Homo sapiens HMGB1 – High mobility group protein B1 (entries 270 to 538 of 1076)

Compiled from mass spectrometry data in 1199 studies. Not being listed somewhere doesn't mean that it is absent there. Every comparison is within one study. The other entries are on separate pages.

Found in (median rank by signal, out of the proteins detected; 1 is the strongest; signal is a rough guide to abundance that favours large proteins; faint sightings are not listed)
  HD-MB03 cells: rank 210 of 4300 (2 studies, 190 to 220)
  dental pulp stem cells: rank 210 of 4400 (1 study)
  olfactory mucosa: rank 180 of 3300 (1 study)
  HGEK-16 gingival keratinocytes (Homo sapiens with Aggregatibacter aphrophilus with Aggregatibacter actinomycetemcomitans): rank 180 of 3300 (1 study)
  HGEK-16 gingival keratinocytes (Homo sapiens with Aggregatibacter aphrophilus): rank 180 of 3300 (1 study)
  A549 cells: rank 250 of 6200 (25 studies, middle half 140 to 450)
  SNU-387 cells: rank 260 of 6300 (2 studies, 120 to 390)
  K562 cells: rank 250 of 6200 (19 studies, middle half 140 to 500)
  MRC-5 cells: rank 250 of 5900 (1 study)
  RKO cells: rank 220 of 4400 (4 studies, 120 to 290)
  HepG2 cells: rank 260 of 6300 (16 studies, middle half 130 to 520)
  SNU-C5 cells: rank 290 of 8000 (1 study)
  tumor interstitial fluid: rank 120 of 1400 (2 studies, 96 to 150)
  Huh7 cells (Homo sapiens with Poliovirus): rank 140 of 1800 (1 study)
  MIA PaCa-2 cells: rank 240 of 5100 (9 studies, middle half 180 to 410)
  brain microvascular endothelial cells: rank 230 of 4900 (5 studies, 190 to 290)
  MEL202 R625G-DEG cells: rank 300 of 7900 (1 study)
  thrombus: rank 160 of 2300 (1 study)
  A2780 cells: rank 290 of 7300 (3 studies, 190 to 440)
  BT-474 cells: rank 260 of 5800 (4 studies, 98 to 1200)
  HGEK-16 gingival keratinocytes (Homo sapiens with Aggregatibacter actinomycetemcomitans): rank 200 of 3300 (1 study)
  colon cancer cells: rank 260 of 6100 (1 study)
  T-ALL cells: rank 290 of 7500 (1 study)
  DKFZ-BT66 cells: rank 260 of 5700 (1 study)
  AC16 cells: rank 280 of 6500 (2 studies, 180 to 370)
  cardiac endothelial cells: rank 310 of 8400 (1 study)
  pancreas: rank 250 of 5400 (4 studies, 140 to 1900)
  Huh7 cells (Homo sapiens with Dengue virus): rank 150 of 1800 (1 study)
  pancreatic tumor: rank 260 of 5700 (2 studies, 200 to 330)
  Patu-T cells: rank 180 of 2800 (1 study)
  tonsil: rank 160 of 2200 (1 study)
  iPSC-derived neural stem cells (Homo sapiens with Dengue virus): rank 140 of 1500 (1 study)
  articular chondrocytes: rank 300 of 7200 (1 study)
  CD8+ CAR-T cells: rank 280 of 6400 (1 study)
  placental villi: rank 200 of 3200 (1 study)
  pluripotent stem cells: rank 270 of 5600 (1 study)
  lung microvascular endothelial cells: rank 240 of 4600 (1 study)
  differentiated neural progenitor cells: rank 280 of 5900 (1 study)
  retinal pigment epithelium: rank 310 of 7100 (1 study)
  H1299 cells: rank 310 of 7300 (3 studies, 160 to 310)
  Burkitt lymphoma tumor: rank 260 of 4900 (1 study)
  Hs 766T cells: rank 190 of 2700 (1 study)
  Calu-3 cells (Homo sapiens with Severe acute respiratory syndrome coronavirus 2): rank 320 of 7400 (4 studies, 160 to 670)
  CD4+ CAR-T cells: rank 270 of 5100 (1 study)
  HEL cells: rank 280 of 5500 (1 study)
  MUTZ-3 cells: rank 240 of 4200 (1 study)
  C-33 A cells: rank 140 of 1400 (1 study)
  upper respiratory tract swabs (Homo sapiens with Severe acute respiratory syndrome coronavirus 2): rank 130 of 1200 (1 study)
  A549 cells (Homo sapiens with Human adenovirus C serotype 5): rank 280 of 5600 (1 study)
  PC-3 cells: rank 270 of 5200 (9 studies, middle half 110 to 580)
  colorectal adenoma: rank 270 of 5200 (2 studies, 230 to 320)
  MCF10A cells: rank 300 of 6300 (7 studies, 40 to 1100)
  iPSC-derived neural stem cells: rank 150 of 1500 (1 study)
  fibroblasts (Homo sapiens with Human betaherpesvirus 5): rank 320 of 6900 (1 study)
  blood outgrowth endothelial cells: rank 350 of 8300 (1 study)
  H4 neuroglioma cells: rank 230 of 3500 (1 study)
  sonicate fluid: rank 200 of 2700 (1 study)
  SK-MEL-2 cells: rank 310 of 6600 (1 study)
  neural progenitor cells: rank 290 of 5700 (5 studies, 5 to 1200)
  pheochromocytoma cells: rank 230 of 3600 (1 study)
  THP-1 macrophages: rank 270 of 4800 (8 studies, middle half 120 to 570)
  GP2d cells: rank 320 of 6700 (1 study)
  tumor: rank 310 of 6200 (1 study)
  bladder cancer cell lines: rank 270 of 4900 (1 study)
  kidney cortex: rank 230 of 3600 (2 studies, 140 to 330)
  esophagus: rank 230 of 3400 (5 studies, 97 to 1000)
  SK-OV-3 cells: rank 250 of 3900 (2 studies, 210 to 280)
  HSC-6 cells: rank 230 of 3200 (1 study)
  astrocytes (Homo sapiens with Human immunodeficiency virus 1 with Severe acute respiratory syndrome coronavirus 2): rank 300 of 5600 (1 study)
  T47D cells: rank 290 of 5200 (6 studies, 94 to 1400)
  SW1990 cells: rank 340 of 7000 (1 study)
  JHOC-5 cells: rank 330 of 6900 (2 studies, 200 to 470)
  HCT-15 cells: rank 310 of 5900 (2 studies, 100 to 520)
  HFFF-TERT fibroblasts (Homo sapiens with human cytomegalovirus): rank 310 of 5800 (1 study)
  hTERT-BJ-5ta fibroblasts: rank 200 of 2300 (1 study)
  KURAMOCHI cells: rank 290 of 5100 (1 study)
  GSC456 glioblastoma stem cells: rank 340 of 7000 (1 study)
  HT-1080 cells: rank 370 of 8200 (3 studies, 250 to 760)
  transplanted colon organoids: rank 280 of 4700 (1 study)
  HPDE cells: rank 210 of 2500 (1 study)
  right atrium: rank 300 of 5200 (2 studies, 240 to 360)
  EA.hy926 cells: rank 370 of 7900 (2 studies, 360 to 380)
  VL-17A cells: rank 330 of 6100 (1 study)
  lung: rank 230 of 3100 (7 studies, 37 to 550)
  QH cells: rank 250 of 3500 (1 study)
  RT-112 cells: rank 220 of 2600 (2 studies, 11 to 420)
  cerebral cortex: rank 330 of 6100 (2 studies, 300 to 360)
  Hs 578T cells: rank 320 of 5800 (1 study)
  cultured adipocytes: rank 330 of 6000 (1 study)
  HMC3 cells: rank 390 of 8100 (2 studies, 250 to 530)
  CuFi-5 cells: rank 260 of 3700 (1 study)
  iPS cells: rank 250 of 3400 (5 studies, 92 to 300)
  induced hepatocytes: rank 340 of 5900 (1 study)
  skull: rank 280 of 4200 (2 studies, 130 to 440)
  uterine fluid: rank 220 of 2400 (1 study)
  prostate tumor xenograft: rank 170 of 1500 (1 study)
  ES-2 cells: rank 310 of 4800 (1 study)
  H441 cells: rank 390 of 7600 (3 studies, 230 to 1100)
  synovial fibroblasts: rank 160 of 1300 (2 studies, 130 to 190)
  astrocytes (Homo sapiens with Severe acute respiratory syndrome coronavirus 2): rank 340 of 5600 (1 study)
  MOLT-4 cells: rank 320 of 5000 (1 study)
  Huh-7 Lunet cells: rank 230 of 2700 (1 study)
  melanoma: rank 390 of 7300 (3 studies, 230 to 610)
  hTERT RPE-1 cells: rank 380 of 7100 (3 studies, 310 to 420)
  lung adenocarcinoma cells: rank 380 of 7100 (2 studies, 300 to 470)
  bronchoalveolar lavage fluid: rank 200 of 1900 (4 studies, 24 to 2900)
  internal thoracic artery endothelial cells: rank 250 of 3000 (1 study)
  Huh1 cells: rank 350 of 5900 (2 studies, 110 to 590)
  HCCLM3 cells: rank 350 of 5800 (1 study)
  fibroblasts (Homo sapiens with human cytomegalovirus): rank 370 of 6600 (1 study)
  anterior lens capsule: rank 340 of 5500 (1 study)
  A673 cells: rank 360 of 5900 (2 studies, 270 to 440)
  AGS cells: rank 340 of 5300 (3 studies, 330 to 370)
  meibomian gland carcinoma cells: rank 290 of 3800 (1 study)
  pancreatic islets: rank 360 of 5800 (2 studies, 300 to 420)
  cerebellum: rank 280 of 3500 (4 studies, 87 to 530)
  breast: rank 360 of 5900 (3 studies, 230 to 2300)
  LNCaP cells: rank 340 of 5000 (6 studies, 140 to 700)
  SeAx cells: rank 280 of 3500 (1 study)
  SF188 cells: rank 250 of 2800 (1 study)
  OCI-AML3 cells: rank 320 of 4300 (1 study)
  trophectoderm stem cells: rank 260 of 3000 (1 study)
  kidney stone: rank 97 of 400 (1 study)
  articular cartilage: rank 300 of 3800 (2 studies, 230 to 380)
  keratinocytes: rank 320 of 4400 (2 studies, 220 to 420)
  pancreatic cancer cells: rank 380 of 6300 (3 studies, 120 to 670)
  OVCAR-3 cells: rank 450 of 8700 (2 studies, 230 to 680)
  high-grade glioma: rank 240 of 2300 (1 study)
  HCC38 cells: rank 150 of 960 (1 study)
  sural nerve: rank 150 of 920 (1 study)
  Calu-3 cells: rank 430 of 7400 (2 studies, 410 to 450)
  H4 cells: rank 360 of 5100 (1 study)
  left ventricle: rank 400 of 6200 (3 studies, 400 to 690)
  ovarian carcinoma: rank 340 of 4400 (1 study)
  vestibular schwannoma: rank 120 of 530 (1 study)
  HCC827 cells: rank 350 of 4500 (2 studies, 160 to 540)
  adrenal gland: rank 420 of 6300 (3 studies, 330 to 630)
  appendix: rank 240 of 2000 (1 study)
  dermal fibroblasts: rank 400 of 5700 (8 studies, middle half 250 to 580)
  choroid plexus organoids: rank 420 of 6300 (1 study)
  MCF7-TR cells: rank 190 of 1300 (1 study)
  cortical organoids: rank 370 of 4800 (3 studies, 170 to 370)
  DAOY cells: rank 420 of 5900 (2 studies, 210 to 620)
  dermal microvascular endothelial cells: rank 440 of 6700 (2 studies, 210 to 670)
  synovial membrane: rank 450 of 7000 (1 study)
  CaOV3 cells: rank 380 of 5000 (1 study)
  anus: rank 280 of 2600 (1 study)
  cultured breast cell line: rank 460 of 6900 (1 study)
  pancreatic neuroendocrine neoplasm: rank 460 of 7000 (1 study)
  RPE-1 cells: rank 260 of 2200 (2 studies, 230 to 280)
  pancreatic stellate cells: rank 280 of 2600 (2 studies, 97 to 470)
  ARPE-19 cells: rank 450 of 6600 (2 studies, 400 to 500)
  kidney tubular epithelial cells: rank 530 of 9200 (1 study)
  melanoma tumor: rank 290 of 2700 (1 study)
  pericytes: rank 450 of 6500 (1 study)
  infrarenal aorta: rank 270 of 2300 (1 study)
  IMR-90 cells: rank 490 of 7500 (1 study)
  medulla-derived Silk-Ovarioids: rank 140 of 580 (1 study)
  endothelial cells: rank 290 of 2700 (2 studies, 240 to 340)
  SUIT-2.028 cells: rank 240 of 1700 (1 study)
  U251 cells: rank 420 of 5400 (3 studies, 300 to 1300)
  hCMEC/D3 cells: rank 430 of 5500 (2 studies, 170 to 690)
  H226 cells: rank 320 of 3100 (1 study)
  1BR3-hTERT cells: rank 500 of 7400 (1 study)
  bronchoalveolar lavage fluid (Homo sapiens with Severe acute respiratory syndrome coronavirus 2): rank 160 of 720 (1 study)
  cancer-associated fibroblasts: rank 480 of 6700 (2 studies, 290 to 670)
  fibroblasts: rank 450 of 5700 (6 studies, 230 to 1500)
  left atrium: rank 440 of 5300 (1 study)
  cartilage chondrocytes: rank 340 of 3100 (1 study)
  LN-229 cells: rank 320 of 2900 (1 study)
  KCNR cells: rank 570 of 8700 (1 study)
  neural stem cells: rank 560 of 8400 (2 studies, 72 to 1000)
  ReN-derived astrocytes: rank 290 of 2300 (1 study)
  OV231 cells: rank 520 of 7200 (1 study)
  cortex-derived Silk-Ovarioids: rank 150 of 580 (1 study)
  HUVEC: rank 500 of 6500 (5 studies, 140 to 800)
  bone marrow mesenchymal stem cells: rank 390 of 4000 (3 studies, 150 to 910)
  Caki-2 cells: rank 190 of 910 (1 study)
  DU145 cells: rank 500 of 6200 (2 studies, 370 to 620)
  meningioma: rank 210 of 1100 (1 study)
  neuroepithelial stem cells: rank 360 of 3200 (1 study)
  renal proximal tubular epithelial cells: rank 550 of 7500 (1 study)
  Purkinje cells: rank 370 of 3400 (1 study)
  HFFF-TERT fibroblasts: rank 540 of 6900 (2 studies, 360 to 720)
  stratum corneum: rank 380 of 3500 (1 study)
  HFFF-TERT fibroblasts (Homo sapiens with Vaccinia virus): rank 540 of 6900 (2 studies, 360 to 720)
  renal proximal tubular epithelial cells (Homo sapiens with BK polyomavirus): rank 570 of 7500 (1 study)
  breast tumor: rank 430 of 4400 (6 studies, 55 to 790)
  pancreatic duct-like organoids: rank 470 of 5200 (2 studies, 380 to 560)
  intracellular in epithelial cells (Pseudomonas aeruginosa with Homo sapiens): rank 430 of 4200 (1 study)
  exocrine pancreas parenchyma: rank 330 of 2500 (1 study)
  dental pulp: rank 200 of 870 (1 study)
  subcutaneous adipose tissue: rank 470 of 4800 (2 studies, 370 to 570)
  cervical squamous cell carcinoma cells: rank 540 of 6300 (1 study)
  cardiac organoids: rank 400 of 3400 (1 study)
  trigeminal ganglion: rank 330 of 2300 (1 study)
  colon: rank 470 of 4600 (4 studies, 190 to 1200)
  interventricular septum: rank 510 of 5400 (1 study)
  thoracic aorta: rank 570 of 6800 (1 study)
  SNU-423 cells: rank 560 of 6600 (1 study)
  rectal cancer: rank 440 of 4000 (1 study)
  iPSC-derived macrophages: rank 510 of 5300 (3 studies, 440 to 1900)
  primary hepatocytes: rank 490 of 4900 (3 studies, 440 to 710)
  OSU-CLL cells: rank 200 of 840 (1 study)
  coronary artery endothelial cells: rank 440 of 3900 (4 studies, 210 to 830)
  astrocytes: rank 450 of 4000 (3 studies, 110 to 660)
  tumor-associated macrophages: rank 490 of 4700 (2 studies, 330 to 660)
  limbal epithelial stem cells: rank 460 of 4100 (1 study)
  urothelial cells (Homo sapiens with BK polyomavirus): rank 630 of 7500 (1 study)
  aortic smooth muscle cells: rank 530 of 5300 (1 study)
  gingival fibroblasts (Homo sapiens with Human alphaherpesvirus 1): rank 520 of 5200 (1 study)
  urothelial cells: rank 640 of 7500 (1 study)
  cholangiocytes: rank 630 of 7500 (1 study)
  glomerulus: rank 300 of 1700 (4 studies, 200 to 430)
  meninges: rank 410 of 3100 (1 study)
  epidermis of skin equivalent: rank 450 of 3700 (1 study)
  osteosarcoma cells: rank 630 of 7100 (1 study)
  epidermal keratinocytes: rank 410 of 2900 (3 studies, 61 to 2000)
  skin: rank 440 of 3400 (9 studies, middle half 350 to 800)
  low-grade serous ovarian cancer cells: rank 440 of 3400 (1 study)
  HEK293 Flp-In cells: rank 700 of 8400 (1 study)
  NIH:OVCAR-3 cells: rank 540 of 4900 (1 study)
  SUM159PT cells: rank 600 of 6000 (4 studies, 170 to 1300)
  epidermis: rank 330 of 1800 (2 studies, 80 to 590)
  giant cell tumor of bone cells: rank 660 of 7000 (1 study)
  skin fibroblasts: rank 560 of 5000 (4 studies, 430 to 1500)
  K029A cells: rank 650 of 6600 (1 study)
  Hep3B2.1-7 cells: rank 650 of 6600 (1 study)
  gingival crevicular fluid: rank 240 of 880 (1 study)
  lymph node: rank 360 of 2000 (1 study)
  BJ-5ta cells: rank 650 of 6400 (1 study)
  urothelial tumoroids: rank 500 of 3800 (1 study)
  cardiac microtissue: rank 480 of 3300 (1 study)
  iPSC-derived midbrain dopaminergic neurons: rank 690 of 6800 (2 studies, 150 to 1200)
  prostate: rank 430 of 2500 (3 studies, 300 to 820)
  SK-BR-3 cells: rank 640 of 5700 (2 studies, 87 to 1200)
  differentiated neurons: rank 480 of 3200 (1 study)
  ocular surface: rank 340 of 1600 (1 study)
  lymphoblastoid cells: rank 520 of 3600 (2 studies, 290 to 750)
  MAST109 cells: rank 810 of 8700 (1 study)
  iPSC-derived endothelial cells: rank 710 of 6700 (1 study)
  brain: rank 600 of 4700 (3 studies, 340 to 680)
  LM2 cells: rank 760 of 7400 (1 study)
  proximal tubular epithelial cells: rank 710 of 6400 (1 study)
  drain fluid: rank 350 of 1500 (1 study)
  CHLA-266 cells: rank 480 of 2700 (1 study)
  kidney: rank 580 of 3900 (5 studies, 540 to 1400)
  NCI-H292 cells: rank 420 of 2000 (1 study)
  gastric tumor tissue immune cells: rank 380 of 1600 (1 study)
  glioblastoma cells: rank 760 of 6400 (3 studies, 570 to 3800)
  cardiac fibroblasts: rank 540 of 3200 (2 studies, 330 to 740)
  jaw bone: rank 130 of 190 (1 study)
  placenta: rank 430 of 2000 (2 studies, 160 to 700)
  thyroid: rank 440 of 2100 (2 studies, 210 to 660)
  Flp-In 293 cells: rank 840 of 7700 (1 study)
  HFFF2 cells (Homo sapiens with Human betaherpesvirus 5): rank 800 of 6800 (1 study)
  urothelial tumor cells: rank 600 of 3700 (1 study)
  occipital cortex: rank 610 of 3800 (1 study)
  OCI-AML2 cells: rank 660 of 4400 (1 study)
  honeycomb cyst airway: rank 590 of 3500 (1 study)
  frontal cortex: rank 620 of 3900 (4 studies, 140 to 1000)
  monocyte-derived macrophages: rank 710 of 5000 (6 studies, 76 to 960)
  brainstem: rank 630 of 4000 (1 study)
  mitral valve: rank 440 of 1900 (2 studies, 260 to 620)
  trophoblast stem cells: rank 670 of 4400 (1 study)
  OKF6/TERT1 cells: rank 660 of 4100 (1 study)
  MelJuSo cells: rank 840 of 6700 (1 study)
  peripheral nerve: rank 220 of 450 (1 study)
  WI-38 cells: rank 520 of 2500 (1 study)